# Macaca fascicularis NIPSNAP1, Nipsnap homolog 1 [A0A2K5U7N1]

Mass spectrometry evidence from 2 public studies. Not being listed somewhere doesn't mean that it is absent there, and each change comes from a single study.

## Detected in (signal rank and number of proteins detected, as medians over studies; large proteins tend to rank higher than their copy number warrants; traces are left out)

cerebral cortex: #720 of 5300 (1 study)
spinal cord: #770 of 5200 (1 study)

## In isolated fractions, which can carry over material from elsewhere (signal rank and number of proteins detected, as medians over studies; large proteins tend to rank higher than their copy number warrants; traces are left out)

cerebral cortex, synaptosomes: #850 of 7900 (1 study)